**Protein CutA homolog isoform X1 (CUTA) in Apis mellifera [A0A7M7MTL0]**

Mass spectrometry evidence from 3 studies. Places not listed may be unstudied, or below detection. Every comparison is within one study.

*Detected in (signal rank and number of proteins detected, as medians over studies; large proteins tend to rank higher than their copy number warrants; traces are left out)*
- venom; no. 160 of 450 (1 study)
- whole body; no. 650 of 1700 (1 study)
- sperm; no. 1600 of 3400 (1 study)